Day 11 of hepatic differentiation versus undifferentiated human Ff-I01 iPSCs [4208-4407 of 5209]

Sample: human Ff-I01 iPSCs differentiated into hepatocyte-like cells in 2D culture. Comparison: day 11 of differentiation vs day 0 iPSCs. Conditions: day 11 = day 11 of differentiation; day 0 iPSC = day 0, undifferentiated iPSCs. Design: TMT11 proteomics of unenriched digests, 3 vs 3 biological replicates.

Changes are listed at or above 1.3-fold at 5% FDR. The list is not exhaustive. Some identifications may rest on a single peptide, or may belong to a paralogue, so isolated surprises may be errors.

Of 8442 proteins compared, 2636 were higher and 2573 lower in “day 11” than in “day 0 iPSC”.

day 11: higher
Centrosomal protein of 170 kDa protein B (CEP170B): 1.6×; Rab11 family-interacting protein 2 (RAB11FIP2): 1.6×; Cdc42 effector protein 4 (CDC42EP4): 1.6×; Acyl-coenzyme A synthetase ACSM3, mitochondrial (ACSM3): 1.6×; KRR1 small subunit processome component homolog (KRR1): 1.6×; Protein capicua homolog (CIC): 1.6×; E3 ubiquitin-protein ligase DTX3L (DTX3L): 1.6×; Small ribosomal subunit protein mS37 (CHCHD1): 1.6×; Signal peptide peptidase-like 2B (SPPL2B): 1.6×; ER membrane protein complex subunit 6 (EMC6): 1.6×; Mitochondrial Rho GTPase 1 (RHOT1): 1.6×; Leucine-rich repeats and immunoglobulin-like domains protein 3 (LRIG3): 1.6×; Polymerase delta-interacting protein 2 (POLDIP2): 1.6×; Coiled-coil domain-containing protein 8 (CCDC8): 1.6×; Iron-sulfur cluster assembly 1 homolog, mitochondrial (ISCA1): 1.6×; Cell cycle control protein 50A (TMEM30A): 1.6×; Protein disulfide-isomerase A3 (PDIA3): 1.6×; Large ribosomal subunit protein mL55 (MRPL55): 1.6×; Glucose-6-phosphatase 3 (G6PC3): 1.6×; DnaJ homolog subfamily C member 10 (DNAJC10): 1.6×; Transforming protein RhoA (RHOA): 1.6×; BSD domain-containing protein 1 (BSDC1): 1.6×; Protein C-mannosyl-transferase DPY19L3 (DPY19L3): 1.6×; Immediate early response 3-interacting protein 1 (IER3IP1): 1.6×; Protein YIPF3 (YIPF3): 1.6×; LIM domain only protein 7 (LMO7): 1.6×; Cold-inducible RNA-binding protein (CIRBP): 1.6×; Pyruvate dehydrogenase E1 component subunit alpha, somatic form, mitochondrial (PDHA1): 1.6×.
Sodium/potassium-transporting ATPase subunit beta-3 (ATP1B3): 1.6×; Guanine nucleotide exchange factor DBS (MCF2L): 1.6×; Zinc finger protein 724 (ZNF724): 1.6×; UPF0598 protein C8orf82 (C8orf82): 1.6×; Programmed cell death protein 7 (PDCD7): 1.6×; Proteinase-activated receptor 2 (F2RL1): 1.6×; Golgi-associated PDZ and coiled-coil motif-containing protein (GOPC): 1.6×; Transmembrane protein 131-like (TMEM131L): 1.6×; TNF receptor-associated factor 4 (TRAF4): 1.6×; 2-5A-dependent ribonuclease (RNASEL): 1.6×; Armadillo repeat-containing protein 10 (ARMC10): 1.6×; NADH dehydrogenase [ubiquinone] 1 beta subcomplex subunit 8, mitochondrial (NDUFB8): 1.6×; Golgi reassembly-stacking protein 2 (GORASP2): 1.6×; Torsin-1A (TOR1A): 1.6×; Cerebellar degeneration-related protein 2 (CDR2): 1.6×; U4/U6 small nuclear ribonucleoprotein Prp3 (PRPF3): 1.6×; Multiple epidermal growth factor-like domains protein 8 (MEGF8): 1.6×; Lamina-associated polypeptide 2, isoform alpha (TMPO): 1.6×; Palmitoyl-protein thioesterase 1 (PPT1): 1.6×; Protein GOLM2 (GOLM2): 1.6×; Glycolipid transfer protein domain-containing protein 2 (GLTPD2): 1.6×; Cyclin-dependent kinase 8 (CDK8): 1.6×; NADH dehydrogenase [ubiquinone] 1 beta subcomplex subunit 7 (NDUFB7): 1.6×; UPF0554 protein C2orf43 (LDAH): 1.6×; D-2-hydroxyglutarate dehydrogenase, mitochondrial (D2HGDH): 1.6×; Aconitate hydratase, mitochondrial (ACO2): 1.6×; Phospholipase DDHD1 (DDHD1): 1.6×; Small ribosomal subunit protein mS38 (AURKAIP1): 1.6×.
Thioredoxin domain-containing protein 5 (TXNDC5): 1.6×; Polymerase delta-interacting protein 3 (POLDIP3): 1.6×; Transgelin-2 (TAGLN2): 1.6×; Malate dehydrogenase, mitochondrial (MDH2): 1.6×; Insulin-like growth factor 2 mRNA-binding protein 2 (IGF2BP2): 1.6×; KN motif and ankyrin repeat domain-containing protein 1 (KANK1): 1.6×; Protein FAM193B (FAM193B): 1.6×; 3-ketoacyl-CoA thiolase, mitochondrial (ACAA2): 1.6×; Zinc finger protein 460 (ZNF460): 1.6×; Hepatoma-derived growth factor-related protein 3 (HDGFL3): 1.6×; FHF complex subunit HOOK-interacting protein 1B (FHIP1B): 1.6×; N-alpha-acetyltransferase 60 (NAA60): 1.6×; Palmitoyl-protein thioesterase ABHD10, mitochondrial (ABHD10): 1.6×; Peregrin (BRPF1): 1.6×; Splicing factor, proline- and glutamine-rich (SFPQ): 1.6×; Multiple coagulation factor deficiency protein 2 (MCFD2): 1.6×; RNA-binding motif, single-stranded-interacting protein 1 (RBMS1): 1.6×; Peroxisomal membrane protein 2 (PXMP2): 1.6×; Mitochondrial 2-oxoglutarate/malate carrier protein (SLC25A11): 1.6×; Tyrosine-protein phosphatase non-receptor type 14 (PTPN14): 1.6×; Transmembrane protein 65 (TMEM65): 1.6×; CDK5 regulatory subunit-associated protein 3 (CDK5RAP3): 1.6×; Fructosamine-3-kinase (FN3K): 1.6×; Malonyl-CoA decarboxylase, mitochondrial (MLYCD): 1.6×; AF4/FMR2 family member 4 (AFF4): 1.6×; Diablo IAP-binding mitochondrial protein (DIABLO): 1.6×; Translation initiation factor IF-3, mitochondrial (MTIF3): 1.6×; Sodium/potassium-transporting ATPase subunit alpha-1 (ATP1A1): 1.6×.
Histone-lysine N-methyltransferase SUV39H2 (SUV39H2): 1.6×; Kinesin-like protein KIF13B (KIF13B): 1.6×; Partner of Y14 and mago (PYM1): 1.6×; Ubiquitin domain-containing protein 2 (UBTD2): 1.6×; Roundabout homolog 2 (ROBO2): 1.6×; Sorting nexin-4 (SNX4): 1.6×; Partitioning defective 6 homolog beta (PARD6B): 1.6×; Mitochondrial import receptor subunit TOM40 homolog (TOMM40): 1.6×; Catenin delta-1 (CTNND1): 1.6×; Paired box protein Pax-6 (PAX6): 1.6×; Protein sidekick-2 (SDK2): 1.6×; Nipped-B-like protein (NIPBL): 1.6×; Dystrobrevin alpha (DTNA): 1.6×; Choline transporter-like protein 1 (SLC44A1): 1.6×; Protein flightless-1 homolog (FLII): 1.6×; Serine/threonine-protein kinase 35 (STK35): 1.6×.

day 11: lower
Dual specificity mitogen-activated protein kinase kinase 4 (MAP2K4): 1.5×; THUMP domain-containing protein 1 (THUMPD1): 1.5×; Desumoylating isopeptidase 1 (DESI1): 1.5×; Sorting nexin-5 (SNX5): 1.5×; Nuclear cap-binding protein subunit 1 (NCBP1): 1.5×; MAP7 domain-containing protein 3 (MAP7D3): 1.5×; Rho guanine nucleotide exchange factor 7 (ARHGEF7): 1.5×; AT-rich interactive domain-containing protein 4B (ARID4B): 1.5×; Nuclear pore complex protein Nup133 (NUP133): 1.5×; Ubiquitin-ribosomal protein eS31 fusion protein (RPS27A): 1.5×; General transcription factor IIF subunit 2 (GTF2F2): 1.5×; Trafficking protein particle complex subunit 11 (TRAPPC11): 1.5×; Elongator complex protein 3 (ELP3): 1.5×; Xaa-Pro dipeptidase (PEPD): 1.5×; Striatin-3 (STRN3): 1.5×; Large ribosomal subunit protein uL30 (RPL7): 1.5×; Cip1-interacting zinc finger protein (CIZ1): 1.5×; Glucocorticoid-induced transcript 1 protein (GLCCI1): 1.5×; BTB/POZ domain-containing protein 2 (BTBD2): 1.5×; Histone acetyltransferase KAT8 (KAT8): 1.5×; Zinc finger CCCH domain-containing protein 10 (ZC3H10): 1.5×; OCIA domain-containing protein 2 (OCIAD2): 1.5×; Syntaxin-6 (STX6): 1.5×; U3 small nucleolar RNA-associated protein 14 homolog A (UTP14A): 1.5×; Protein VAC14 homolog (VAC14): 1.5×; MYND-type zinc finger-containing chromatin reader ZMYND8 (ZMYND8): 1.5×.
Prefoldin subunit 2 (PFDN2): 1.5×; 14-3-3 protein zeta/delta (YWHAZ): 1.5×; Superkiller complex protein 3 (SKIC3): 1.5×; Ataxin-2-like protein (ATXN2L): 1.5×; Cullin-3 (CUL3): 1.5×; Ribonuclease P protein subunit p25 (RPP25): 1.5×; WD repeat-containing protein 75 (WDR75): 1.5×; UPF0538 protein C2orf76 (C2orf76): 1.5×; Haloacid dehalogenase-like hydrolase domain-containing 5 (HDHD5): 1.5×; Caspase-6 (CASP6): 1.5×; Eukaryotic translation initiation factor 4 gamma 2 (EIF4G2): 1.5×; Origin recognition complex subunit 3 (ORC3): 1.5×; Protein DOP1B (DOP1B): 1.5×; Glyoxylate reductase/hydroxypyruvate reductase (GRHPR): 1.5×; 17S U2 SnRNP complex component HTATSF1 (HTATSF1): 1.5×; Protein regulator of cytokinesis 1 (PRC1): 1.5×; Protein shisa-2 homolog (SHISA2): 1.5×; GRIP1-associated protein 1 (GRIPAP1): 1.5×; DNA-binding protein RFX5 (RFX5): 1.5×; PHD finger protein 23 (PHF23): 1.5×; Cyclin-dependent kinase 2 (CDK2): 1.5×; Proteasome subunit beta type-4 (PSMB4): 1.5×; Protein arginine N-methyltransferase 9 (PRMT9): 1.5×; MOB-like protein phocein (MOB4): 1.5×; Proteasome subunit beta type-6 (PSMB6): 1.5×; Lysine-specific demethylase 9 (RSBN1): 1.5×.
EF-hand domain-containing protein D2 (EFHD2): 1.5×; Synaptobrevin homolog YKT6 (YKT6): 1.5×; Syntaxin-10 (STX10): 1.5×; Glutamate--cysteine ligase catalytic subunit (GCLC): 1.5×; Peptidyl-tRNA hydrolase 2, mitochondrial (PTRH2): 1.5×; Lysine-specific demethylase 5C (KDM5C): 1.5×; Checkpoint protein HUS1 (HUS1): 1.5×; RING finger protein 214 (RNF214): 1.5×; Vacuolar protein sorting-associated protein 51 homolog (VPS51): 1.5×; SERPINE1 mRNA-binding protein 1 (SERBP1): 1.5×; Target of rapamycin complex subunit LST8 (MLST8): 1.5×; HEAT repeat-containing protein 1 (HEATR1): 1.5×; Serine/threonine-protein kinase 26 (STK26): 1.5×; NADH dehydrogenase [ubiquinone] 1 alpha subcomplex assembly factor 3 (NDUFAF3): 1.5×; Synergin gamma (SYNRG): 1.5×; Adaptin ear-binding coat-associated protein 2 (NECAP2): 1.5×; Rab GTPase-binding effector protein 1 (RABEP1): 1.5×; tRNA wybutosine-synthesizing protein 5 (TYW5): 1.5×; Spliceosome associated factor 3, U4/U6 recycling protein (SART3): 1.5×; SEC23-interacting protein (SEC23IP): 1.5×; E3 ubiquitin-protein ligase KCMF1 (KCMF1): 1.5×; Lysophosphatidic acid phosphatase type 6 (ACP6): 1.5×; Zinc finger CCCH domain-containing protein 4 (ZC3H4): 1.5×; Ubiquitin carboxyl-terminal hydrolase 34 (USP34): 1.5×; RAB7A-interacting MON1-CCZ1 complex subunit 1 (RIMOC1): 1.5×; Glycerol-3-phosphate dehydrogenase 1-like protein (GPD1L): 1.5×.
Synaptosomal-associated protein 29 (SNAP29): 1.5×; Formin-binding protein 1-like (FNBP1L): 1.5×; Actin-binding LIM protein 1 (ABLIM1): 1.5×; CCR4-NOT transcription complex subunit 11 (CNOT11): 1.5×; U6 snRNA-associated Sm-like protein LSm2 (LSM2): 1.5×; Protein RTF2 homolog (RTFDC1): 1.5×; Protein Dr1 (DR1): 1.5×; GRB10-interacting GYF protein 1 (GIGYF1): 1.5×; Maleylacetoacetate isomerase (GSTZ1): 1.5×; Rho guanine nucleotide exchange factor 18 (ARHGEF18): 1.5×; Muskelin (MKLN1): 1.5×; Leucine-rich repeat-containing protein 47 (LRRC47): 1.5×; Small ribosomal subunit protein eS10 (RPS10): 1.5×; Gephyrin (GPHN): 1.5×; Protein phosphatase Slingshot homolog 3 (SSH3): 1.5×; SS18-like protein 2 (SS18L2): 1.5×; ADP-ribosylation factor GTPase-activating protein 2 (ARFGAP2): 1.5×; RING finger protein unkempt homolog (UNK): 1.5×; Coiled-coil domain-containing protein 50 (CCDC50): 1.5×; CD2-associated protein (CD2AP): 1.5×; GATOR2 complex protein WDR59 (WDR59): 1.5×; CCR4-NOT transcription complex subunit 10 (CNOT10): 1.5×.